Title: Uncharacterized protein (SLC25A25), Gallus gallus

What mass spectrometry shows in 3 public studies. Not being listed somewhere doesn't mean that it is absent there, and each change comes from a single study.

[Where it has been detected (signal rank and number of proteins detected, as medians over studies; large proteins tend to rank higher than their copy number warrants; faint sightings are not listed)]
* brain  no. 2000 of 6300 (1 study)
* DT40 cells  no. 3300 of 6100 (1 study)

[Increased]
* day 15 vs day 1 of chondrogenic culture, in chondrogenic micromass cultures from chicken embryonic limb bud chondroprogenitor cells: 1.8x (n=3)